# Secreted proteins in conditioned medium from mouse dermal fibroblast–keratinocyte cocultures under normoxia (rows 1–299 of 1796)

Medium was collected after mouse dermal fibroblasts had been cocultured for 24 hours with keratinocytes carrying a control GFP adenovirus at 21% oxygen. The proteins in it were precipitated and analysed. The medium can contain secretions from both cell types, along with proteins released from damaged cells.

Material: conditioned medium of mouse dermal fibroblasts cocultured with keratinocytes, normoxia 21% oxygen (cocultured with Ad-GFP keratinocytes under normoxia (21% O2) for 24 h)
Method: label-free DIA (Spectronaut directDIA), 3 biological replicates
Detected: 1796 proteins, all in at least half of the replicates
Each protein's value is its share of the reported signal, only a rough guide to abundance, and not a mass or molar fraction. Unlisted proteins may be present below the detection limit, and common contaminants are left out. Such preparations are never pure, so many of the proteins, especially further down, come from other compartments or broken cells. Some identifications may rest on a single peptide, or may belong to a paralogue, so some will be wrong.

Rank	Gene name	Protein name	Abundance (ppm)	Found in	Known location
1	Col1a1	Collagen alpha-1(I) chain	67000	3/3	secreted and extracellular space
2	Sparc	SPARC	36000	3/3	secreted and extracellular space
3	Thbs1	Thrombospondin-1	33000	3/3	secreted and cell surface
4	Col1a2	Collagen alpha-2(I) chain	29000	3/3	secreted and extracellular space
5	Igfbp7	Insulin-like growth factor-binding protein 7	29000	3/3	secreted
6	Actg1	Actin, cytoplasmic 2	25000	3/3	cytoplasm and cytoskeleton
7	Bgn	Biglycan	17000	3/3	secreted and extracellular space
8	Serpinf1	Pigment epithelium-derived factor	17000	3/3	secreted and melanosome
9	Col3a1	Collagen alpha-1(III) chain	14000	3/3	secreted and extracellular space
10	Ccn2	CCN family member 2	13000	3/3	secreted and extracellular space
11	Cst3	Cystatin-C	10000	3/3	secreted
12	Grn	Progranulin	9500	3/3	secreted and lysosome
13	Fn1	Fibronectin	7100	3/3	secreted and extracellular space
14	Col12a1	Collagen alpha-1(XII) chain	6700	3/3	secreted and extracellular space
15	Ldha	L-lactate dehydrogenase A chain	6400	3/3	cytoplasm
16	Fstl1	Follistatin-related protein 1	6300	3/3	secreted
17	Lox	Protein-lysine 6-oxidase	5900	3/3	secreted and extracellular space
18	Igfbp2	Insulin-like growth factor-binding protein 2	5900	3/3	secreted
19	Fbln2	Fibulin-2	5800	3/3	secreted and extracellular space
20	Eef1a1	Elongation factor 1-alpha 1	5600	3/3	cytoplasm and nucleus
21	Pkm	Pyruvate kinase PKM	5000	3/3	cytoplasm and nucleus
22	Pdia3	Protein disulfide-isomerase A3	5000	3/3	endoplasmic reticulum and melanosome
23	Serpinh1	Serpin H1	4900	3/3	endoplasmic reticulum
24	Thbs2	Thrombospondin-2	4900	3/3	
25	Calr	Calreticulin	4900	3/3	endoplasmic reticulum and cytoplasm
26	Vim	Vimentin	4800	3/3	cytoplasm and cytoskeleton
27	Cfl1	Cofilin-1	4800	3/3	nucleus and cytoplasm
28	Ctsl	Procathepsin L	4800	3/3	lysosome and apical cell membrane
29	B2m	Beta-2-microglobulin	4700	3/3	secreted
30	Tpm1	Tropomyosin alpha-1 chain	4700	3/3	cytoplasm and cytoskeleton
31	Tnc	Tenascin	4700	3/3	secreted and extracellular space
32	Pfn1	Profilin-1	4600	3/3	cytoplasm and cytoskeleton
33	Ppia	Peptidyl-prolyl cis-trans isomerase A	4600	3/3	cytoplasm and secreted
34	Pcolce	Procollagen C-endopeptidase enhancer 1	4600	3/3	secreted
35	Lgals1	Galectin-1	4500	3/3	secreted and extracellular space
36	Spp1	Osteopontin	4200	3/3	secreted
37	Timp1	Metalloproteinase inhibitor 1	4200	3/3	secreted
38	Col5a2	Collagen alpha-2(V) chain	4000	3/3	secreted and extracellular space
39	Fbn1	Fibrillin-1	3900	3/3	secreted and extracellular space
40	Serpine1	Plasminogen activator inhibitor 1	3900	3/3	secreted
41	Col5a1	Collagen alpha-1(V) chain	3800	3/3	secreted and extracellular space
42	Cpe	Carboxypeptidase E	3700	3/3	cytoplasmic vesicle and secretory vesicle
43	Hspa1b/Hspa1a	Heat shock 70 kDa protein 1B	3700	3/3	cytoplasm and cytoskeleton
44	Prelp	Prolargin	3500	3/3	secreted and extracellular space
45	Hsp90ab1	Heat shock protein HSP 90-beta	3500	3/3	cytoplasm and melanosome
46	Calu	Calumenin	3400	3/3	endoplasmic reticulum and Golgi
47	Ccn1	CCN family member 1	3400	3/3	secreted
48	Gapdh	Glyceraldehyde-3-phosphate dehydrogenase	3400	3/3	cytoplasm and cytosol
49	Ctsd	Cathepsin D	3400	3/3	lysosome and melanosome
50	Rdx	Radixin	3400	3/3	cell membrane and cytoplasm
51	Hspa5	Endoplasmic reticulum chaperone BiP	3300	3/3	endoplasmic reticulum and melanosome
52	Npc2	NPC intracellular cholesterol transporter 2	3200	3/3	secreted and endoplasmic reticulum
53	Eef2	Elongation factor 2	3200	3/3	cytoplasm and nucleus
54	Crebrf	CREB3 regulatory factor	3200	3/3	nucleus
55	Hspa8	Heat shock cognate 71 kDa protein	3200	3/3	cytoplasm and melanosome
56	Ccl2	C-C motif chemokine 2	3100	3/3	secreted
57	Tagln2	Transgelin-2	3100	3/3	
58	Nme1	Nucleoside diphosphate kinase A	3100	3/3	cytoplasm and nucleus
59	Col6a1	Collagen alpha-1(VI) chain	3000	3/3	secreted and extracellular space
60	App	Amyloid-beta precursor protein	3000	3/3	cell membrane and membrane
61	Actb	Actin, cytoplasmic 1	3000	3/3	cytoplasm and cytoskeleton
62	Rps16	Small ribosomal subunit protein uS9	2900	3/3	cytoplasm and nucleus
63	Tpm4	Tropomyosin alpha-4 chain	2800	3/3	cytoplasm and cytoskeleton
64	Prdx1	Peroxiredoxin-1	2700	3/3	cytoplasm
65	Ptx3	Pentraxin-related protein PTX3	2700	3/3	secreted
66	Mmp2	72 kDa type IV collagenase	2700	3/3	secreted and extracellular space
67	Aldoa	Fructose-bisphosphate aldolase A	2600	3/3	cytoplasm and myofibril
68	Eno1	Alpha-enolase	2600	3/3	cytoplasm and cell membrane
69	Rpap1	RNA polymerase II-associated protein 1	2600	3/3	nucleus
70	Col4a2	Collagen alpha-2(IV) chain	2500	3/3	secreted and extracellular space
71	Hspg2	Basement membrane-specific heparan sulfate proteoglycan core protein	2500	3/3	secreted and extracellular space
72	Tuba1a	Tubulin alpha-1A chain	2500	3/3	cytoplasm and cytoskeleton
73	Actg2	Actin, gamma-enteric smooth muscle	2500	3/3	cytoplasm and cytoskeleton
74	Timp2	Metalloproteinase inhibitor 2	2400	3/3	secreted
75	Acp3	Prostatic acid phosphatase	2400	3/3	secreted and cell membrane
76	Tagln	Transgelin	2400	3/3	cytoplasm
77	Arhgef7	Rho guanine nucleotide exchange factor 7	2400	3/3	cell junction and focal adhesion
78	Col6a2	Collagen alpha-2(VI) chain	2400	3/3	secreted and extracellular space
79	Ecm1	Extracellular matrix protein 1	2400	3/3	secreted and extracellular space
80	Rps27a	Ubiquitin-ribosomal protein eS31 fusion protein	2400	3/3	cytoplasm and nucleus
81	P4hb	Protein disulfide-isomerase	2300	3/3	endoplasmic reticulum and melanosome
82	Msn	Moesin	2300	3/3	cell membrane and cytoplasm
83	Qsox1	Sulfhydryl oxidase 1	2300	3/3	Golgi and secreted
84	Actn1	Alpha-actinin-1	2100	3/3	cytoplasm and cytoskeleton
85	Col4a1	Collagen alpha-1(IV) chain	2100	3/3	secreted and extracellular space
86	Txn	Thioredoxin	2100	3/3	nucleus and cytoplasm
87	Hsp90b1	Endoplasmin	2000	3/3	endoplasmic reticulum and sarcoplasmic reticulum lumen
88	Igfbp3	Insulin-like growth factor-binding protein 3	2000	3/3	secreted
89	Inhba	Inhibin beta A chain	2000	3/3	secreted
90	Lama3	Laminin subunit alpha-3	1900	3/3	secreted and extracellular space
91	Clstn1	Calsyntenin-1	1900	3/3	postsynaptic cell membrane and endoplasmic reticulum
92	Col18a1	Collagen alpha-1(XVIII) chain	1900	3/3	secreted and extracellular space
93	Htra1	Serine protease HTRA1	1900	3/3	cell membrane and secreted
94	Ggh	Gamma-glutamyl hydrolase	1800	3/3	secreted and extracellular space
95	Lmna	Prelamin-A/C	1800	3/3	nucleus and nucleoplasm
96	Rnase4	Ribonuclease 4	1800	3/3	secreted
97	Rac1	Ras-related C3 botulinum toxin substrate 1	1700	3/3	cell membrane and melanosome
98	Wdr1	WD repeat-containing protein 1	1700	3/3	cytoplasm and cytoskeleton
99	Lamb3	Laminin subunit beta-3	1700	3/3	secreted and extracellular space
100	Dcn	Decorin	1700	3/3	secreted and extracellular space
101	Tubb4b	Tubulin beta-4B chain	1700	3/3	cytoplasm and cytoskeleton
102	Postn	Periostin	1700	3/3	Golgi and secreted
103	Lamc2	Laminin subunit gamma-2	1700	3/3	secreted and extracellular space
104	Cxcl5	C-X-C motif chemokine 5	1600	3/3	secreted
105	Ccl7	C-C motif chemokine 7	1500	3/3	secreted
106	Ywhaz	14-3-3 protein zeta/delta	1500	3/3	cytoplasm and melanosome
107	Ywhab	14-3-3 protein beta/alpha	1500	3/3	cytoplasm and melanosome
108	Slpi	Antileukoproteinase	1500	3/3	secreted
109	Fmod	Fibromodulin	1500	3/3	secreted and extracellular space
110	Gemin5	Gem-associated protein 5	1400	3/3	nucleus and nucleoplasm
111	Vcl	Vinculin	1400	3/3	cell membrane and cell junction
112	Gsn	Gelsolin	1400	3/3	cytoplasm and cytoskeleton
113	Slit3	Slit homolog 3 protein	1400	3/3	secreted
114	Igfbp6	Insulin-like growth factor-binding protein 6	1400	3/3	secreted
115	Ppib	Peptidyl-prolyl cis-trans isomerase B	1400	3/3	endoplasmic reticulum and melanosome
116	Mdh2	Malate dehydrogenase, mitochondrial	1400	3/3	mitochondrion
117	Dmkn	Dermokine	1400	3/3	secreted
118	Igfbp5	Insulin-like growth factor-binding protein 5	1400	3/3	secreted and cytoplasm
119	Prss23	Serine protease 23	1400	3/3	secreted
120	Loxl2	Lysyl oxidase homolog 2	1400	3/3	secreted and extracellular space
121	Lpl	Lipoprotein lipase	1400	3/3	cell membrane and secreted
122	Rnaset2a/Rnaset2b	Ribonuclease T2-A	1400	3/3	secreted and lysosome
123	Tpm3	Tropomyosin alpha-3 chain	1400	3/3	cytoplasm and cytoskeleton
124	Ctsz	Cathepsin Z	1400	3/3	lysosome
125	Prdx6	Peroxiredoxin-6	1300	3/3	cytoplasm and lysosome
126	Flna	Filamin-A	1300	3/3	cytoplasm and cell cortex
127	Ctsb	Cathepsin B	1300	3/3	lysosome and melanosome
128	Vcp	Transitional endoplasmic reticulum ATPase	1300	3/3	cytoplasm and cytosol
129	Cdh1	Cadherin-1	1300	3/3	cell junction and adherens junction
130	Rapgef5	Rap guanine nucleotide exchange factor 5	1300	3/3	nucleus
131	Clu	Clusterin	1300	3/3	secreted and nucleus
132	Gsto1	Glutathione S-transferase omega-1	1300	3/3	cytoplasm and cytosol
133	Mfge8	Lactadherin	1300	3/3	membrane and secreted
134	Fkbp1a	Peptidyl-prolyl cis-trans isomerase FKBP1A	1200	3/3	cytoplasm and cytosol
135	Mpped1	Metallophosphoesterase domain-containing protein 1	1200	3/3	
136	Tpm2	Tropomyosin beta chain	1200	3/3	cytoplasm and cytoskeleton
137	Hnrnpa2b1	Heterogeneous nuclear ribonucleoproteins A2/B1	1200	3/3	nucleus and nucleoplasm
138	Efemp2	EGF-containing fibulin-like extracellular matrix protein 2	1200	3/3	secreted and extracellular space
139	S100a4	Protein S100-A4	1200	3/3	secreted and nucleus
140	Eef1g	Elongation factor 1-gamma	1200	3/3	
141	Hsp90aa1	Heat shock protein HSP 90-alpha	1200	3/3	nucleus and cytoplasm
142	Nid1	Nidogen-1	1200	3/3	secreted and extracellular space
143	Atp2c2	Calcium-transporting ATPase type 2C member 2	1100	3/3	Golgi and cell membrane
144	Tcn2	Transcobalamin-2	1100	3/3	secreted
145	Fst	Follistatin	1100	3/3	secreted and nucleus
146	Cd44	CD44 antigen	1100	3/3	cell membrane and cell projection
147	Fbln5	Fibulin-5	1100	3/3	secreted and extracellular space
148	Klk8	Kallikrein-8	1100	3/3	secreted and cytoplasm
149	Ltbp2	Latent-transforming growth factor beta-binding protein 2	1100	3/3	secreted and extracellular space
150	Fkbp10	Peptidyl-prolyl cis-trans isomerase FKBP10	1100	3/3	endoplasmic reticulum
151	Dstn	Destrin	1100	3/3	
152	Anxa2	Annexin A2	1000	3/3	secreted and extracellular space
153	Myh9	Myosin-9	1000	3/3	cytoplasm and cytoskeleton
154	Rpl12	Large ribosomal subunit protein uL11	1000	3/3	cytoplasm
155	Psmb4	Proteasome subunit beta type-4	1000	3/3	cytoplasm and nucleus
156	Sf3b3	Splicing factor 3B subunit 3	1000	3/3	nucleus
157	Pdia6	Protein disulfide-isomerase A6	990	3/3	endoplasmic reticulum and cell membrane
158	Tpi1	Triosephosphate isomerase	980	3/3	cytoplasm
159	Csrp1	Cysteine and glycine-rich protein 1	980	3/3	nucleus
160	Psap	Prosaposin	980	3/3	secreted and lysosome
161	Rpl10a	Large ribosomal subunit protein uL1	980	3/3	cytoplasm
162	Hnrnpm	Heterogeneous nuclear ribonucleoprotein M	970	3/3	nucleus
163	Ncor1	Nuclear receptor corepressor 1	960	3/3	nucleus
164	Thy1	Thy-1 membrane glycoprotein	960	3/3	cell membrane
165	Eif5a	Eukaryotic translation initiation factor 5A-1	950	3/3	cytoplasm and nucleus
166	Serping1	Plasma protease C1 inhibitor	950	3/3	secreted
167	Apoe	Apolipoprotein E	940	3/3	secreted and extracellular space
168	Pgam1	Phosphoglycerate mutase 1	930	3/3	
169	Sptan1	Spectrin alpha chain, non-erythrocytic 1	930	3/3	cytoplasm and cytoskeleton
170	Srpx2	Sushi repeat-containing protein SRPX2	930	3/3	secreted and cytoplasm
171	Hspe1	10 kDa heat shock protein, mitochondrial	920	3/3	mitochondrion
172	Rplp0	Large ribosomal subunit protein uL10	900	3/3	nucleus and cytoplasm
173	C3	Complement C3	880	3/3	secreted and cell surface
174	Sod1	Superoxide dismutase [Cu-Zn]	880	3/3	cytoplasm and nucleus
175	Fstl3	Follistatin-related protein 3	870	3/3	secreted and nucleus
176	Lgals3bp	Galectin-3-binding protein	870	3/3	secreted and extracellular space
177	Esd	S-formylglutathione hydrolase	870	3/3	cytoplasm and cytoplasmic vesicle
178	Ptk7	Inactive tyrosine-protein kinase 7	860	3/3	membrane and cell junction
179	Tnn	Tenascin-N	860	3/3	secreted and extracellular space
180	Cxcl16	C-X-C motif chemokine 16	850	3/3	membrane
181	Rack1	Small ribosomal subunit protein RACK1	850	3/3	cell membrane and cytoplasm
182	Plec	Plectin	850	3/3	cytoplasm and cytoskeleton
183	Myl12b	Myosin regulatory light chain 12B	840	3/3	
184	Prdx2	Peroxiredoxin-2	840	3/3	cytoplasm
185	Clic1	Chloride intracellular channel protein 1	840	3/3	nucleus and cytoplasm
186	Lamc1	Laminin subunit gamma-1	840	3/3	secreted and extracellular space
187	Gdi2	Rab GDP dissociation inhibitor beta	840	3/3	cytoplasm and membrane
188	Svep1	Sushi, von Willebrand factor type A, EGF and pentraxin domain-containing protein 1	830	3/3	secreted and nucleus
189	Fbln1	Fibulin-1	830	3/3	secreted and extracellular space
190	Rpsa	Small ribosomal subunit protein uS2	830	3/3	cell membrane and cytoplasm
191	Prss22	Brain-specific serine protease 4	820	3/3	
192	Serpinb6	Serpin B6	820	3/3	cytoplasm
193	Ldlr	Low-density lipoprotein receptor	820	3/3	cell membrane and membrane
194	Lasp1	LIM and SH3 domain protein 1	810	3/3	cytoplasm and cell cortex
195	Actn4	Alpha-actinin-4	810	3/3	nucleus and cytoplasm
196	Angptl2	Angiopoietin-related protein 2	810	3/3	secreted
197	H4c1	Histone H4	800	3/3	nucleus and chromosome
198	Nucb1	Nucleobindin-1	800	3/3	Golgi and cytoplasm
199	Nme2	Nucleoside diphosphate kinase B	800	3/3	cytoplasm and cell projection
200	Bmp1	Bone morphogenetic protein 1	800	3/3	Golgi and secreted
201	Cap1	Adenylyl cyclase-associated protein 1	800	3/3	cell membrane
202	Tubb5	Tubulin beta-5 chain	780	3/3	cytoplasm and cytoskeleton
203	Eif4a1	Eukaryotic initiation factor 4A-I	780	3/3	cytoplasm and perinuclear region
204	Col7a1	Collagen alpha-1(VII) chain	780	3/3	secreted and extracellular space
205	Npm1	Nucleophosmin	770	3/3	nucleus and nucleolus
206	Pebp1	Phosphatidylethanolamine-binding protein 1	760	3/3	cytoplasm
207	Pgk1	Phosphoglycerate kinase 1	760	3/3	cytoplasm and cytosol
208	Fam3c	Protein FAM3C	750	3/3	secreted and cytoplasmic vesicle
209	Ran	GTP-binding nuclear protein Ran	750	3/3	nucleus and cytoplasm
210	Eef1b	Elongation factor 1-beta	740	3/3	
211	Rps21	Small ribosomal subunit protein eS21	740	3/3	cytoplasm and cytosol
212	Ywhag	14-3-3 protein gamma	740	3/3	cytoplasm and cytosol
213	Ctsa	Lysosomal protective protein	740	3/3	lysosome
214	Taok3	Serine/threonine-protein kinase TAO3	740	2/3	cytoplasm and cell membrane
215	Ccdc80	Coiled-coil domain-containing protein 80	730	3/3	secreted and extracellular space
216	Aplp2	Amyloid beta precursor like protein 2	730	3/3	cell membrane and nucleus
217	Stfa1	Stefin-1	720	3/3	cytoplasm
218	Arhgdia	Rho GDP-dissociation inhibitor 1	720	3/3	cytoplasm
219	Gpx3	Glutathione peroxidase 3	710	3/3	secreted
220	Saa3	Serum amyloid A-3 protein	690	3/3	secreted
221	Psma1	Proteasome subunit alpha type-1	690	3/3	cytoplasm and nucleus
222	Vcan	Versican core protein	680	3/3	secreted and extracellular space
223	S100a6	Protein S100-A6	670	3/3	nucleus and cytoplasm
224	Pls3	Plastin-3	670	3/3	cytoplasm
225	Tpt1	Translationally-controlled tumor protein	670	3/3	cytoplasm
226	Loxl3	Lysyl oxidase homolog 3	670	3/3	secreted and extracellular space
227	Serpinb2	Plasminogen activator inhibitor 2, macrophage	660	3/3	cytoplasm and secreted
228	Rps28	Small ribosomal subunit protein eS28	660	3/3	cytoplasm and cytosol
229	Psmb6	Proteasome subunit beta type-6	650	3/3	cytoplasm and nucleus
230	Fus	RNA-binding protein FUS	650	3/3	nucleus
231	Tln1	Talin-1	650	3/3	cell projection and ruffle membrane
232	H2-D1	H-2 class I histocompatibility antigen, D-D alpha chain	650	3/3	membrane
233	Arpc4	Actin-related protein 2/3 complex subunit 4	650	3/3	cytoplasm and cytoskeleton
234	Dpysl2	Dihydropyrimidinase-related protein 2	650	3/3	cytoplasm and cytosol
235	Loxl1	Lysyl oxidase homolog 1	640	3/3	secreted and extracellular space
236	Adamts1	A disintegrin and metalloproteinase with thrombospondin motifs 1	640	3/3	secreted and extracellular space
237	Ppic	Peptidyl-prolyl cis-trans isomerase C	640	3/3	cytoplasm
238	Nid2	Nidogen-2	630	3/3	secreted and extracellular space
239	Plod1	Procollagen-lysine,2-oxoglutarate 5-dioxygenase 1	630	3/3	rough endoplasmic reticulum membrane
240	Pros1	Vitamin K-dependent protein S	630	3/3	secreted
241	Fscn1	Fascin	630	3/3	cytoplasm and cytosol
242	Glo1	Lactoylglutathione lyase	620	3/3	
243	Csf1	Macrophage colony-stimulating factor 1	620	3/3	cell membrane and secreted
244	Flnb	Filamin-B	620	3/3	cytoplasm and cell cortex
245	Ddah1	N(G),N(G)-dimethylarginine dimethylaminohydrolase 1	620	3/3	
246	H2bc7/H2bc14/H2bc3/…	Histone H2B type 1-F/J/L	620	3/3	nucleus and chromosome
247	Mdh1	Malate dehydrogenase, cytoplasmic	610	3/3	cytoplasm and cytosol
248	Taldo1	Transaldolase	610	3/3	nucleus and cytoplasm
249	Rps3	Small ribosomal subunit protein uS3	610	3/3	cytoplasm and nucleus
250	Akr1a1	Aldo-keto reductase family 1 member A1	610	3/3	cytoplasm and cytosol
251	Plod3	Multifunctional procollagen lysine hydroxylase and glycosyltransferase LH3	610	3/3	rough endoplasmic reticulum and endoplasmic reticulum
252	Mydgf	Myeloid-derived growth factor	600	3/3	secreted and endoplasmic reticulum
253	Actr3	Actin-related protein 3	600	3/3	cytoplasm and cytoskeleton
254	Eeig2	EEIG family member 2	600	3/3	
255	Prdx5	Peroxiredoxin-5, mitochondrial	600	3/3	mitochondrion and cytoplasm
256	Serpine2	Glia-derived nexin	590	3/3	secreted and extracellular space
257	Aldoc	Fructose-bisphosphate aldolase C	590	3/3	
258	Ywhae	14-3-3 protein epsilon	590	3/3	nucleus and cytoplasm
259	Txndc5	Thioredoxin domain-containing protein 5	590	3/3	endoplasmic reticulum
260	Anxa1	Annexin A1	590	3/3	nucleus and cytoplasm
261	Agrn	Agrin	580	3/3	synapse and cell membrane
262	Pxdn	Peroxidasin homolog	580	3/3	secreted and extracellular space
263	Fgfbp1	Fibroblast growth factor-binding protein 1	580	3/3	secreted and extracellular space
264	Eef1d	Elongation factor 1-delta	570	3/3	nucleus
265	Cpa4	Carboxypeptidase A4	570	3/3	secreted
266	Lgals3	Galectin-3	570	3/3	cytoplasm and nucleus
267	Mmp9	Matrix metalloproteinase-9	570	3/3	secreted and extracellular space
268	Gstm2	Glutathione S-transferase Mu 2	560	3/3	cytoplasm
269	Tkt	Transketolase	560	3/3	
270	Dkk3	Dickkopf-related protein 3	560	3/3	secreted
271	Cnn2	Calponin-2	550	3/3	
272	Eif3l	Eukaryotic translation initiation factor 3 subunit L	550	3/3	cytoplasm
273	Cbr2	Carbonyl reductase [NADPH] 2	550	3/3	mitochondrion
274	Efemp1	EGF-containing fibulin-like extracellular matrix protein 1	550	3/3	secreted and extracellular space
275	C1qtnf3	Complement C1q tumor necrosis factor-related protein 3	540	3/3	secreted
276	Lamb1	Laminin subunit beta-1	530	3/3	secreted and extracellular space
277	Olfml3	Olfactomedin-like protein 3	530	3/3	secreted
278	Lama4	Laminin subunit alpha-4	530	3/3	secreted and extracellular space
279	Got2	Aspartate aminotransferase, mitochondrial	530	3/3	mitochondrion and cell membrane
280	C1qtnf5	Complement C1q tumor necrosis factor-related protein 5	520	3/3	secreted
281	Map2k1	Dual specificity mitogen-activated protein kinase kinase 1	520	3/3	cytoplasm and cytoskeleton
282	Mug1	Murinoglobulin-1	520	3/3	secreted
283	Selenop	Selenoprotein P	520	3/3	secreted
284	Itgbl1	Integrin beta-like protein 1	520	3/3	secreted
285	Ganab	Neutral alpha-glucosidase AB	520	3/3	endoplasmic reticulum and Golgi
286	Psma7	Proteasome subunit alpha type-7	510	3/3	cytoplasm and nucleus
287	Cltc	Clathrin heavy chain 1	510	3/3	cytoplasmic vesicle membrane and membrane
288	Lima1	LIM domain and actin-binding protein 1	510	3/3	cytoplasm and cell junction
289	Rtn4	Reticulon-4	510	3/3	endoplasmic reticulum and cell membrane
290	Atp6ap2	Renin receptor	510	3/3	endoplasmic reticulum and lysosome
291	Arf3/Arf1	ADP-ribosylation factor 3	500	3/3	Golgi and cytoplasm
292	Anxa5	Annexin A5	500	3/3	
293	Psma6	Proteasome subunit alpha type-6	500	3/3	cytoplasm and nucleus
294	Psma2	Proteasome subunit alpha type-2	500	3/3	cytoplasm and nucleus
295	Mmp3	Stromelysin-1	500	3/3	secreted and extracellular space
296	Hdgf	Hepatoma-derived growth factor	500	3/3	nucleus and cytoplasm
297	Hspb1	Heat shock protein beta-1	490	3/3	cytoplasm and nucleus
298	Rcn1	Reticulocalbin-1	490	3/3	endoplasmic reticulum
299	Psma4	Proteasome subunit alpha type-4	490	3/3	cytoplasm and nucleus

Extracellular matrix proteins lead the list: type I, III, V and XII collagens, SPARC, thrombospondins 1 and 2, biglycan, fibronectin, fibulin-2 and lysyl oxidase. The profibrotic factor CCN2 (CTGF) is also high, in keeping with an active fibroblast secretome. Intracellular proteins such as elongation factor 1-alpha, pyruvate kinase and GAPDH also appear, most likely released from lysed cells.